**SH3BP2 SH3 domain-binding protein 2 in Homo sapiens**

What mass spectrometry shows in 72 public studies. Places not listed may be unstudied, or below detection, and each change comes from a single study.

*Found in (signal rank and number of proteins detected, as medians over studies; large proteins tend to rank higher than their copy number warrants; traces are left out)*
BE(2)-C cells	rank 1100 of 7400 (1 study)
articular chondrocytes	rank 1600 of 7200 (1 study)
iPSC-derived macrophages	rank 3100 of 7200 (2 studies)
blood neutrophils	rank 2300 of 3900 (2 studies, 1600 to 3000)
NCI-H929 cells	rank 3500 of 8500 (1 study)
neutrophils	rank 3300 of 5000 (1 study)
VL-17A cells	rank 3800 of 6100 (1 study)
LM2 cells	rank 4200 of 7400 (1 study)
SH-SY5Y cells	rank 4300 of 7500 (3 studies, 3600 to 4900)
renal proximal tubular epithelial cells	rank 4300 of 7500 (1 study)
iPSC-derived microglia	rank 4000 of 6500 (1 study)
renal proximal tubular epithelial cells (Homo sapiens with BK polyomavirus)	rank 4400 of 7500 (1 study)
urothelial cells (Homo sapiens with BK polyomavirus)	rank 4400 of 7500 (1 study)
MCF7 and T47D cells	rank 4400 of 7400 (1 study)
Hs 578T cells	rank 3800 of 5500 (1 study)
mesenchymal stem cells	rank 4100 of 6300 (1 study)
HT-29 cells	rank 5000 of 9100 (3 studies, 520 to 5800)
urothelial cells	rank 4600 of 7500 (1 study)
Merkel cell carcinoma xenograft tumor (Homo sapiens with Mus musculus)	rank 5500 of 11000 (1 study)
A-498 cells	rank 4600 of 7400 (1 study)
MDA-MB-231 cells	rank 5100 of 9300 (3 studies, 3500 to 6300)
HFFF-TERT fibroblasts (Homo sapiens with Human betaherpesvirus 5)	rank 4800 of 7800 (1 study)
pericytes	rank 4400 of 6500 (1 study)
AsPC-1 cells	rank 4600 of 6700 (1 study)
U937 cells	rank 4800 of 7300 (1 study)
fibroblasts	rank 4900 of 7300 (1 study)
mammary xenograft tumor (Homo sapiens with Mus musculus)	rank 5100 of 8100 (1 study)
fibroblasts (Homo sapiens with Murine respirovirus)	rank 4900 of 7300 (1 study)
MV4-11 cells	rank 5400 of 8400 (2 studies, 4700 to 6100)
JJN-3 cells	rank 5400 of 8400 (1 study)
kidney tubular epithelial cells	rank 5800 of 9200 (1 study)
LS180 cells	rank 6300 of 11000 (1 study)
PSN1 cells	rank 5700 of 8900 (1 study)
iPSC-derived astrocytes (Homo sapiens with JC polyomavirus)	rank 5300 of 7600 (1 study)
ovarian tumor	rank 5800 of 8900 (1 study)
glioblastoma	rank 5600 of 8300 (2 studies, 4300 to 6900)
HMC3 cells	rank 5600 of 8200 (1 study)
SK-MEL-28 cells	rank 6800 of 11000 (1 study)
prostate cancer cells	rank 6700 of 9600 (1 study)
1321N1 cells	rank 7500 of 11000 (1 study)

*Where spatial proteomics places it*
cytosol	SGBS preadipocytes

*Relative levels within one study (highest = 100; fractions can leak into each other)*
HCC70 cells 100, MCF7 cells 90, SK-BR-3 cells 68, HCC1187 cells 65, down to BT-549 cells 36
MDA-MB-157 cells 100, MCF7 cells 94, HCC1419 cells 89, T47D cells 72, down to HCC38 cells 40
SUM185PE cells 100, HCC1599 cells 73, MDA-MB-231 cells 70, MDA-MB-468 cells 45, down to HCC2157 cells 32
COG-LL-394h cells 100, TALL-104 cells 54, CCRF-CEM cells 50, ALL-SIL cells 45, down to MN-60 cells 10

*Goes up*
human ASC/TERT1 adipose-derived mesenchymal stem cells carrying an empty vector | osteogenic induction for 14 days vs growth medium (day 0), mock control cells | 1.9-fold (n=3)
cultured human brain endothelial cells | interferon gamma vs untreated | 2-fold (n=3)
human HCC827 lung adenocarcinoma cells | gefitinib-resistant HCC827/GR vs parental HCC827 | 3-fold (n=3)
human Huh7 hepatoma cells | 10 mM FAC vs untreated | quantified only in 10 mM FAC (n=4)
human Huh7 hepatoma cells | 10 mM FAC with copper vs untreated | quantified only in 10 mM Cu-FAC (n=4)
cultured human umbilical vein endothelial cells | interferon gamma vs untreated | 2.6-fold (n=3)
human K029A melanoma cells | chronic BRAF-inhibitor resistant vs parental, both DMSO-treated | 1.7-fold (n=3)
human MDA-MB-231 breast cancer cells | palbociclib (7 days) vs DMSO, in serum-containing medium | 1.4-fold (n=2)
human MDA-MB-231 breast cancer cells | palbociclib (7 days) vs DMSO, serum-free medium for the last 24 h | 1.5-fold (n=3)
human PC-3 prostate cancer cells | β-boswellic acid (50 µM, 48 h) vs untreated | 1.7-fold (n=3)
human umbilical vein endothelial cells (HUVEC) cultured under flow or static conditions | laminar shear stress vs static | 1.8-fold (n=4)

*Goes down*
patient-derived GNS166 glioma stem cells cultured as adherent neural stem cell cultures | 5 µM FRB44 vs untreated | 3.4-fold (n=4)
proliferative early-passage human IMR90 lung fibroblasts | Inflachromene (5 days) vs untreated | 2.2-fold (n=3)
human induced pluripotent stem cells 201B7 vs human dermal fibroblasts HDF1388 in culture | iPSC 201B7 vs parental dermal fibroblasts | quantified only in Fibroblasts (n=3)
human iPSC-derived (KOLF2.1J) neurons differentiated for 21 days | H1N1 (MOI 5, 5 days) vs mock infection | 1.7-fold (n=3)
human PSN1 pancreatic cancer cells | JNJ-64619178 plus indisulam (96 h) vs DMSO | 1.5-fold (n=8)
human ReNcell neural stem cells differentiated into neurons | day 18 vs day 0 of neuronal induction, 3D culture | 2-fold (n=2)
in vitro differentiated human SGBS adipocytes | 10 µM TBBPS vs DMSO (4 days) | 1.5-fold (n=4)
in vitro differentiated human SGBS adipocytes | 10 µM TBBPS vs DMSO (8 days) | 1.6-fold (n=4)
in vitro differentiated human SGBS adipocytes | 10 µM TCBPS vs DMSO (8 days) | 1.5-fold (n=4)
PMA-differentiated human THP-1 macrophages | MVA infection (12 h) vs mock-infected (12 h) | 1.5-fold (n=2)
PMA-differentiated human THP-1 macrophages | MVA infection with cytosine arabinoside (12 h) vs mock-infected (12 h) | 1.4-fold (n=2)
human U251 glioblastoma cells under continuous temozolomide treatment | temozolomide for 21 days vs untreated | 1.6-fold (n=5)

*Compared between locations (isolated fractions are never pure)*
Homo sapiens CD4+ T cells | nucleus vs cytosol, resting cells | 2.2-fold lower (n=3)
Homo sapiens CD4+ T cells | membrane/organelle fraction vs cytosol, resting cells | 3.1-fold lower (n=3)
extracellular vesicles from conditioned medium of human Jurkat cells | 100,000 g pellet vs 10,000 g pellet | 2.8-fold higher (n=3)

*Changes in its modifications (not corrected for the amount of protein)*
S225 phosphorylation (P78314): human 59M ovarian cancer cells | CT45 siRNA vs control siRNA, untreated | 1.7-fold lower (n=4)
S225 phosphorylation (P78314): human 59M ovarian cancer cells | CT45 siRNA vs control siRNA, carboplatin | 1.7-fold lower (n=4)
S225 phosphorylation (P78314): human RPE-1 retinal pigment epithelial cells | DYRK1A(WT)-SFB overexpression vs parental | 1.6-fold lower (n=4)
S278 phosphorylation (P78314): human cardiac myocytes (HCM) in culture | 10% serum (10 min) vs untreated | 2.1-fold higher (n=4)
S278 phosphorylation (P78314): human DLD-1 cells | 10% serum (10 min) vs untreated | 4.3-fold higher (n=4)
S278 phosphorylation (P78314): human HaCaT cells | 10% serum (10 min) vs untreated | 5.4-fold higher (n=4)
S278 phosphorylation (P78314): human MIA PaCa-2 cells | 10% serum (10 min) vs untreated | 2.5-fold higher (n=4)
S278 phosphorylation (P78314): human ML-1 cells | 10% serum (10 min) vs untreated | 2.3-fold higher (n=4)
S278 phosphorylation (P78314): human SW-480 colorectal adenocarcinoma cells | LB-100 (4 µM, 12 h) vs untreated | 2-fold higher (n=4)
S416 phosphorylation (P78314): differentiated human SGBS adipocytes at day 12 | 2 µM rosiglitazone vs solvent control | 1.6-fold lower (n=4)
S416 phosphorylation (P78314): differentiated human SGBS adipocytes at day 12 vs human SGBS preadipocytes | differentiated adipocytes (solvent) vs preadipocytes | 1.7-fold lower (n=4)
S416 phosphorylation (P78314): human skin-derived mast cells cultured from skin | SCF (8 min) vs untreated | 3.6-fold higher (n=3)
S416 phosphorylation (P78314): human skin-derived mast cells cultured from skin | SCF (30 min) vs untreated | 5-fold higher (n=3)
S416 phosphorylation (P78314): human skin-derived mast cells cultured from foreskin tissue | SCF (8 min) vs untreated | 3.6-fold higher (n=3)
S416 phosphorylation (P78314): human skin-derived mast cells cultured from foreskin tissue | SCF (30 min) vs untreated | 5-fold higher (n=3)
S427 phosphorylation (P78314): human BT-474 cells | 10% serum (10 min) vs untreated | 2.7-fold lower (n=4)
S427 phosphorylation (P78314): human OVCAR-8 ovarian cancer cells | brigatinib (2.5 µM, 1 h) vs untreated | 3.8-fold lower (n=3)
S427 phosphorylation (P78314): human OVCAR-8 ovarian cancer cells | brigatinib (2.5 µM, 24 h) vs untreated | 5.2-fold lower (n=3)
S427 phosphorylation (P78314): CMAS knockout THP-1 macrophages stimulated with LPS | lipid-tethered Siglec-9 glycopolypeptide vs vehicle, both with LPS for 5 min | 1.5-fold lower (n=3)
S435 and/or S444 phosphorylation (P78314): differentiated human SGBS adipocytes at day 12 | 2 µM rosiglitazone vs solvent control | 5.6-fold higher (n=4)
S444 phosphorylation (P78314): human BL-2 Burkitt lymphoma cells | 30 min anti-IgM stimulation vs unstimulated, both with DMSO solvent | 2.2-fold lower (n=2)
S444 phosphorylation (P78314): human D425 medulloblastoma cells | Prostetin (250 nM, 1 h) vs DMSO, both stimulated with bFGF | 1.5-fold lower (n=3)
S444 phosphorylation (P78314): human MIA PaCa-2 pancreatic cancer cells | MRTX1257 (24 h) vs DMSO | 1.4-fold lower (n=4)
S444 phosphorylation (P78314): human PANC-1 pancreatic carcinoma cells | vvDD-IL2 vaccinia virus infection vs mock | 1.4-fold lower (n=4)